# Rexo5 – LD29573p, Drosophila melanogaster

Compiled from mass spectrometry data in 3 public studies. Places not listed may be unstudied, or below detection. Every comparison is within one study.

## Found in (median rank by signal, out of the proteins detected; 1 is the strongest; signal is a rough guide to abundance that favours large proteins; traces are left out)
  larva; rank 2500 of 5000 (1 study)
  prepupa; rank 3400 of 6900 (1 study)
  testis; rank 3200 of 5700 (1 study)

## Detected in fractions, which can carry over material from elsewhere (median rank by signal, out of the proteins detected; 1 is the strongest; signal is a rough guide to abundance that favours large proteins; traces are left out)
  Kc167 cells, nucleus; rank 1000 of 3600 (1 study)